Mycobacterium tuberculosis polA (DNA polymerase I) [P9WNU5]

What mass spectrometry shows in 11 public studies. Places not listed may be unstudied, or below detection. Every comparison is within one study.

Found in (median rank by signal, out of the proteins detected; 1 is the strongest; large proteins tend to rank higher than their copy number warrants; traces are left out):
cultured cells; #350 of 2000 (11 studies, middle half 280 to 600)

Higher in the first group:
zinc-limited vs zinc-replete medium, in Mycobacterium tuberculosis H37Rv cultures in Sauton's medium: 4.4x (n=3)

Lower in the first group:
clinical isolate (SW series) vs H37Rv, in Mycobacterium tuberculosis cultures: 3.6x (n=2)